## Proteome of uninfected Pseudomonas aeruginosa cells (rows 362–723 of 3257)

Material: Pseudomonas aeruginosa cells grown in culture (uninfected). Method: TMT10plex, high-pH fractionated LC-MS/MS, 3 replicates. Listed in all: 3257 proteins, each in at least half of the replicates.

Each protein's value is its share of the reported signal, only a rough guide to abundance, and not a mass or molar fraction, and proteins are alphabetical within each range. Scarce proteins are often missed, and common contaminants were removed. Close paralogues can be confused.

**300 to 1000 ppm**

| gene name | description |
| --- | --- |
| acsA1 | Acetyl-coenzyme A synthetase 1 |
| adhC | S-(hydroxymethyl)glutathione dehydrogenase |
| aer | Methyl-accepting chemotaxis protein Aer |
| ahpF | Alkyl hydroperoxide reductase subunit F |
| algC | Phosphomannomutase/phosphoglucomutase |
| ansB | Glutaminase-asparaginase |
| arcC | Carbamate kinase |
| argC | N-acetyl-gamma-glutamyl-phosphate reductase |
| aroB | 3-dehydroquinate synthase |
| asd | Aspartate-semialdehyde dehydrogenase |
| astB | N-succinylarginine dihydrolase |
| atoB | Acetyl-CoA acetyltransferase |
| atpE | ATP synthase subunit c |
| bioB | Biotin synthase |
| clpP2 | ATP-dependent Clp protease proteolytic subunit 2 |
| cpoB | Cell division coordinator CpoB |
| ctpM | Methyl-accepting chemotaxis protein CtpM |
| cysI | Sulfite reductase |
| cysNC | Bifunctional enzyme CysN/CysC |
| cysS | Cysteine--tRNA ligase |
| dadA1 | D-amino acid dehydrogenase 1 |
| edd | Phosphogluconate dehydratase |
| fabD | Malonyl CoA-acyl carrier protein transacylase |
| fabZ | 3-hydroxyacyl-[acyl-carrier-protein] dehydratase FabZ |
| fklB | Peptidyl-prolyl cis-trans isomerase |
| gap | Glyceraldehyde-3-phosphate dehydrogenase |
| gcdH | Glutaryl-CoA dehydrogenase |
| glnK | Nitrogen regulatory protein P-II 2 |
| gpmI | 2,3-bisphosphoglycerate-independent phosphoglycerate mutase |
| gshB | Glutathione synthetase |
| hemB | Delta-aminolevulinic acid dehydratase |
| hemL | Glutamate-1-semialdehyde 2,1-aminomutase |
| hisD | Histidinol dehydrogenase |
| hisS | Histidine--tRNA ligase |
| hom | Homoserine dehydrogenase |
| ibpA | Heat-shock protein IbpA |
| ilvA1 | L-threonine dehydratase |
| ispG | 4-hydroxy-3-methylbut-2-en-1-yl diphosphate synthase (flavodoxin) |
| ligA | DNA ligase |
| lolA | Outer-membrane lipoprotein carrier protein |
| lpxA | Acyl-[acyl-carrier-protein]--UDP-N-acetylglucosamine O-acyltransferase |
| map | Methionine aminopeptidase |
| metF | Methylenetetrahydrofolate reductase |
| metH | Methionine synthase |
| metZ | O-succinylhomoserine sulfhydrylase |
| mexC | Resistance-Nodulation-Cell Division (RND) multidrug efflux membrane fusion protein MexC |
| miaB | tRNA-2-methylthio-N(6)-dimethylallyladenosine synthase |
| mutS | DNA mismatch repair protein MutS |
| nqrA | Na(+)-translocating NADH-quinone reductase subunit A |
| nuoB | NADH-quinone oxidoreductase subunit B |
| PA0045 | Curli production assembly/transport component CsgG |
| PA0102 | Carbonic anhydrase |
| PA0277 | Peptidase_M48 domain-containing protein |
| PA0371 | Peptidase M16 |
| PA0421 | Amino_oxidase domain-containing protein |
| PA0604 | Probable binding protein component of ABC transporter |
| PA0938 | Chain-length determining protein |
| PA1011 | Outer membrane protein assembly factor BamC |
| PA1053 | Rick_17kDa_Anti domain-containing protein |
| PA1069 | TPR_REGION domain-containing protein |
| PA1159 | Probable cold-shock protein |
| PA1964 | Probable ATP-binding component of ABC transporter |
| PA2044 | Cysteine protease |
| PA2323 | Probable glyceraldehyde-3-phosphate dehydrogenase |
| PA2462 | Haemagg_act domain-containing protein |
| PA2650 | Methyltransf_11 domain-containing protein |
| PA2800 | VacJ family lipoprotein |
| PA2980 | UPF0434 protein PA2980 |
| PA3190 | Probable binding protein component of ABC sugar transporter |
| PA3297 | Probable ATP-dependent helicase |
| PA3349 | Probable chemotaxis protein |
| PA3466 | Probable ATP-dependent RNA helicase |
| PA3533 | Glutaredoxin |
| PA3728 | DNA repair protein |
| PA3731 | Phage shock protein A |
| PA4036 | Histidine kinase |
| PA4322 | AAA domain-containing protein |
| PA4352 | Universal stress protein |
| PA4431 | Ubiquinol-cytochrome c reductase iron-sulfur subunit |
| PA4441 | DUF1043 domain-containing protein |
| PA4491 | DUF2138 domain-containing protein |
| PA4495 | DUF541 domain-containing protein |
| PA4576 | Endopeptidase La |
| PA4632 | Peptidase_M48 domain-containing protein |
| PA4644 | Cupin fold metalloprotein, WbuC family |
| PA4735 | DUF748 domain-containing protein |
| PA4899 | Probable aldehyde dehydrogenase |
| PA4960 | Phosphoserine phosphatase |
| PA5134 | Probable carboxyl-terminal protease |
| PA5210 | Probable secretion pathway ATPase |
| PA5217 | Probable binding protein component of ABC iron transporter PA5217 |
| PA5339 | RidA family protein |
| PA5505 | Probable TonB-dependent receptor |
| parE | DNA topoisomerase 4 subunit B |
| pchE | Pyochelin synthetase PchE |
| pchF | Pyochelin synthetase PchF |
| pcnB | Poly(A) polymerase I |
| pheA | Bifunctional chorismate mutase/prephenate dehydratase |
| pilF | Type IV pilus assembly protein PilF |
| pilH | Protein PilH |
| pmpR | Transcriptional regulatory protein PmpR |
| prfB | Peptide chain release factor 2 |
| proA | Gamma-glutamyl phosphate reductase |
| prs | Ribose-phosphate pyrophosphokinase |
| purD | Phosphoribosylamine--glycine ligase |
| purU1 | Formyltetrahydrofolate deformylase |
| pyrH | Uridylate kinase |
| Q8SDB0 | PHIKZ052 |
| rbfA | Ribosome-binding factor A |
| rhlB | ATP-dependent RNA helicase RhlB |
| ribB | 3,4-dihydroxy-2-butanone 4-phosphate synthase |
| rlmL | Ribosomal RNA large subunit methyltransferase K/L |
| rmlA | Glucose-1-phosphate thymidylyltransferase |
| rmlB | dTDP-glucose 4,6-dehydratase |
| selD | Selenide, water dikinase |
| serS | Serine--tRNA ligase |
| spdH | Spermidine dehydrogenase, SpdH |
| speA | Biosynthetic arginine decarboxylase |
| spoOJ | Probable chromosome-partitioning protein ParB |
| spuC | Putrescine--pyruvate aminotransferase |
| tpx | Thiol peroxidase |
| tssC1 | Type VI secretion system sheath protein TssC1 |
| tssM1 | Type VI secretion system component TssM1 |
| tyrS1 | Tyrosine--tRNA ligase 1 |
| ubiE | Ubiquinone/menaquinone biosynthesis C-methyltransferase UbiE |
| upp | Uracil phosphoribosyltransferase |
| uvrA | UvrABC system protein A |
| uvrD | DNA helicase |
| wbpB | UDP-N-acetyl-2-amino-2-deoxy-D-glucuronate oxidase |
| zapE | Cell division protein ZapE |

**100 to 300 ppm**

| gene | protein |
| --- | --- |
| adhA | Alcohol dehydrogenase |
| anr | Transcriptional activator protein anr |
| aotP | Arginine/ornithine transport ATP-binding protein AotP |
| argJ | Arginine biosynthesis bifunctional protein ArgJ |
| aroC | Chorismate synthase |
| bauC | Malonate-semialdehyde dehydrogenase |
| betB | NAD/NADP-dependent betaine aldehyde dehydrogenase |
| bfrB | Bacterioferritin BfrB |
| bkdB | Lipoamide acyltransferase component of branched-chain alpha-keto acid dehydrogenase complex |
| cbrB | Two-component response regulator CbrB |
| ccoO2 | Cytochrome c oxidase, cbb3-type, CcoO subunit |
| ccoP2 | Cbb3-type cytochrome c oxidase subunit |
| coaC | Coenzyme A biosynthesis bifunctional protein CoaBC |
| coaD | Phosphopantetheine adenylyltransferase |
| cobW | Zinc chaperone CobW |
| csrA | Translational regulator CsrA |
| cycH | Cytochrome c-type biogenesis protein CycH |
| cyoC | Cytochrome bo(3) ubiquinol oxidase subunit 3 |
| cysB | Transcriptional regulator CysB |
| cysE | Serine O-acetyltransferase |
| cysK | Cysteine synthase |
| der | GTPase Der |
| dnaX | DNA polymerase III subunit gamma/tau |
| dsbC | Thiol:disulfide interchange protein |
| dxs | 1-deoxy-D-xylulose-5-phosphate synthase |
| eco | Ecotin |
| era | GTPase Era |
| fabF1 | 3-oxoacyl-[acyl-carrier-protein] synthase 2 |
| fahA | Fumarylacetoacetase |
| fdnG | Formate dehydrogenase-O, major subunit |
| fimX | FimX |
| fliD | B-type flagellar hook-associated protein 2 |
| folD | Bifunctional protein FolD |
| folE2 | GTP cyclohydrolase 1 2 |
| ftsI | Peptidoglycan D,D-transpeptidase FtsI |
| ftsK | DNA translocase FtsK |
| ftsY | Signal recognition particle receptor FtsY |
| fur | Ferric uptake regulation protein |
| galU | UTP--glucose-1-phosphate uridylyltransferase |
| gcvP1 | Glycine dehydrogenase (decarboxylating) 1 |
| glmU | Bifunctional protein GlmU |
| glpK2 | Glycerol kinase 2 |
| gltB | Glutamate synthase large chain |
| glyQ | Glycine--tRNA ligase alpha subunit |
| gor | Glutathione reductase |
| hisA | 1-(5-phosphoribosyl)-5-[(5-phosphoribosylamino)methylideneamino] imidazole-4-carboxamide isomerase |
| hisC2 | Histidinol-phosphate aminotransferase 2 |
| hisG | ATP phosphoribosyltransferase |
| hisZ | ATP phosphoribosyltransferase regulatory subunit |
| hitA | Ferric iron-binding periplasmic protein HitA |
| hpd | 4-hydroxyphenylpyruvate dioxygenase |
| hslO | 33 kDa chaperonin |
| hslV | ATP-dependent protease subunit HslV |
| hutU | Urocanate hydratase |
| iscU | Iron-sulfur cluster assembly scaffold protein IscU |
| kdsD | Arabinose 5-phosphate isomerase KdsD |
| lepB | Signal peptidase I |
| leuA | 2-isopropylmalate synthase |
| lipA | Lipoyl synthase |
| liuA | Putative isovaleryl-CoA dehydrogenase |
| lpdV | Dihydrolipoyl dehydrogenase |
| ltaE | Low specificity L-threonine aldolase |
| lysA | Diaminopimelate decarboxylase |
| maeA | NAD-dependent malic enzyme |
| mcpK | Methyl-accepting chemotaxis protein McpK |
| mcpN | Methyl-accepting chemotaxis protein McpN |
| mdcE | Malonate decarboxylase gamma subunit |
| metN2 | Methionine import ATP-binding protein MetN 2 |
| mfd | Transcription-repair-coupling factor |
| mnmA | tRNA-specific 2-thiouridylase MnmA |
| mrcA | Penicillin-binding protein 1A |
| murC | UDP-N-acetylmuramate--L-alanine ligase |
| murD | UDP-N-acetylmuramoylalanine--D-glutamate ligase |
| nadE | NH(3)-dependent NAD(+) synthetase |
| nfuA | Fe/S biogenesis protein NfuA |
| nirS | Nitrite reductase |
| nqrC | Na(+)-translocating NADH-quinone reductase subunit C |
| nqrF | Na(+)-translocating NADH-quinone reductase subunit F |
| nuoI | NADH-quinone oxidoreductase subunit I |
| nusB | Transcription antitermination protein NusB |
| opdC | Histidine porin OpdC |
| opgH | Glucans biosynthesis glucosyltransferase H |
| PA0020 | LysM domain-containing protein |
| PA0039 | DUF1161 domain-containing protein |
| PA0041 | Probable hemagglutinin |
| PA0165 | Nucleoside-specific outer membrane channel protein Tsx |
| PA0372 | Probable zinc protease |
| PA0387 | dITP/XTP pyrophosphatase |
| PA0508 | Probable acyl-CoA dehydrogenase |
| PA0537 | LemA family protein |
| PA0745 | Probable enoyl-CoA hydratase/isomerase |
| PA0794 | Aconitate hydratase |
| PA0856 | DUF2059 domain-containing protein |
| PA0937 | DUF2058 domain-containing protein |
| PA0943 | Dehydrogenase |
| PA0959 | HIT domain-containing protein |
| PA1041 | Probable outer membrane protein |
| PA1064 | Lipoprotein |
| PA1068 | Probable heat shock protein (Hsp90 family) |
| PA1608 | Probable chemotaxis transducer |
| PA1689 | Sulfatase domain-containing protein |
| PA1742 | Probable amidotransferase |
| PA1750 | Phospho-2-dehydro-3-deoxyheptonate aldolase |
| PA1767 | Inactive transglutaminase fused to 7 transmembrane helices |
| PA1772 | Putative 4-hydroxy-4-methyl-2-oxoglutarate aldolase |
| PA1833 | Probable oxidoreductase |
| PA2069 | Probable carbamoyl transferase |
| PA2265 | Gluconate dehydrogenase |
| PA2331 | CMD domain-containing protein |
| PA2378 | Probable aldehyde dehydrogenase |
| PA2453 | Lipoprotein |
| PA2553 | Probable acyl-CoA thiolase |
| PA2573 | Probable chemotaxis transducer |
| PA2575 | Nitroreductase domain-containing protein |
| PA2582 | ProQ domain-containing protein |
| PA2659 | PepSY domain-containing protein |
| PA2667 | Transcriptional regulator |
| PA2707 | AAA domain-containing protein |
| PA2734 | Restriction endonuclease subunit S |
| PA2765 | Dyp-type peroxidase |
| PA2776 | DAO domain-containing protein |
| PA2828 | Probable aminotransferase |
| PA2854 | YkuD domain-containing protein |
| PA2867 | Probable chemotaxis transducer |
| PA2900 | Probable outer membrane protein |
| PA2973 | Probable peptidase |
| PA3021 | LprI domain-containing protein |
| PA3046 | DUF469 domain-containing protein |
| PA3047 | Probable D-alanyl-D-alanine carboxypeptidase |
| PA3313 | PBPb domain-containing protein |
| PA3440 | DUF1244 domain-containing protein |
| PA3481 | Iron-sulfur cluster carrier protein |
| PA3641 | Probable amino acid permease |
| PA3664 | ArsC family reductase |
| PA3674 | Lipoprotein |
| PA3804 | HTH cro/C1-type domain-containing protein |
| PA3819 | Rick_17kDa_Anti domain-containing protein |
| PA3950 | Probable ATP-dependent RNA helicase |
| PA3981 | PhoH domain-containing protein |
| PA3983 | HlyC/CorC family transporter |
| PA4078 | Probable nonribosomal peptide synthetase |
| PA4115 | AMP nucleosidase |
| PA4163 | Amidase |
| PA4395 | Cyclic di-GMP-binding protein PA4395 |
| PA4423 | Penicillin-binding protein activator |
| PA4453 | Toluene tolerance protein |
| PA4454 | MlaD domain-containing protein |
| PA4461 | Lipopolysaccharide export system ATP-binding protein LptB |
| PA4474 | Metalloprotease TldD |
| PA4520 | Probable chemotaxis transducer |
| PA4621 | Probable oxidoreductase |
| PA4633 | Probable chemotaxis transducer |
| PA4645 | Probable purine/pyrimidine phosphoribosyl transferase |
| PA4667 | TPR repeat-containing protein PA4667 |
| PA4689 | MCE family protein |
| PA4739 | BON domain-containing protein |
| PA4753 | Probable RNA-binding protein PA4753 |
| PA4842 | DUF2333 domain-containing protein |
| PA4907 | Probable short-chain dehydrogenase |
| PA4963 | ABC_trans_aux domain-containing protein |
| PA5004 | Probable glycosyl transferase |
| PA5037 | SPOR domain-containing protein |
| PA5130 | Rhodanese domain-containing protein |
| PA5133 | Peptidase_M23 domain-containing protein |
| PA5209 | CYTH domain-containing protein |
| PA5232 | Biotin_lipoyl_2 domain-containing protein |
| PA5252 | Probable ATP-binding component of ABC transporter |
| PA5257 | HemY_N domain-containing protein |
| PA5258 | Heme biosynthesis operon protein HemX |
| PA5285 | Transcriptional regulator SutA |
| PA5313 | Probable pyridoxal-dependent aminotransferase |
| pagL | Lipid A deacylase PagL |
| panC | Pantothenate synthetase |
| pepP | Aminopeptidase P |
| pilG | Protein PilG |
| pilM | Type IV pilus inner membrane component PilM |
| pilY1 | Type IV pilus biogenesis factor PilY1 |
| potA | Spermidine/putrescine import ATP-binding protein PotA |
| potD | Putrescine/cadaverine-binding protein |
| ppk | Polyphosphate kinase |
| ppk2 | GDP-polyphosphate phosphotransferase |
| ppx | Exopolyphosphatase |
| proB | Glutamate 5-kinase |
| prpB | 2-methylisocitrate lyase |
| prpC | Citrate synthase |
| pslB | Mannose-1-phosphate guanylyltransferase |
| pslE | PslE |
| pta | Phosphate acetyltransferase |
| ptsN | Nitrogen regulatory protein |
| purE | N5-carboxyaminoimidazole ribonucleotide mutase |
| purK | N5-carboxyaminoimidazole ribonucleotide synthase |
| purT | Formate-dependent phosphoribosylglycinamide formyltransferase |
| pyrC | Dihydroorotase |
| pyrD | Dihydroorotate dehydrogenase (quinone) |
| pyrE | Orotate phosphoribosyltransferase |
| Q8SD17 | PHIKZ145 |
| rbsA | Ribose transport protein RbsA |
| relA | GTP pyrophosphokinase |
| ribA | GTP cyclohydrolase-2 |
| ribC | Riboflavin synthase alpha chain |
| rimO | Ribosomal protein uS12 methylthiotransferase RimO |
| rlmN | Dual-specificity RNA methyltransferase RlmN |
| rlpA | Endolytic peptidoglycan transglycosylase RlpA |
| rph | Ribonuclease PH |
| rpiA | Ribose-5-phosphate isomerase A |
| rpoN | RNA polymerase sigma-54 factor |
| rsfS | Ribosomal silencing factor RsfS |
| serC | Phosphoserine aminotransferase |
| smc | Chromosome partition protein Smc |
| spuB | Probable glutamine synthetase |
| spuD | Putrescine-binding periplasmic protein SpuD |
| spuF | Spermidine/putrescine import ATP-binding protein PotA |
| tal | Transaldolase |
| tgt | Queuine tRNA-ribosyltransferase |
| thrH | Phosphoserine phosphatase ThrH |
| thyA | Thymidylate synthase |
| tlpQ | Methyl-accepting chemotaxis protein TlpQ |
| tolA | Tol-Pal system protein TolA |
| tolQ | Tol-Pal system protein TolQ |
| tpiA | Triosephosphate isomerase |
| trhO | tRNA uridine(34) hydroxylase |
| trmA | tRNA/tmRNA (uracil-C(5))-methyltransferase |
| truB | tRNA pseudouridine synthase B |
| tssK1 | Type VI secretion system baseplate component TssK1 |
| ttcA | tRNA-cytidine(32) 2-sulfurtransferase |
| ubiB | Probable protein kinase UbiB |
| ubiG | Ubiquinone biosynthesis O-methyltransferase |
| uup | ATP-binding protein Uup |
| uvrB | UvrABC system protein B |
| vfr | cAMP-activated global transcriptional regulator Vfr |
| xpt | Xanthine phosphoribosyltransferase |
| zwf | Glucose-6-phosphate 1-dehydrogenase |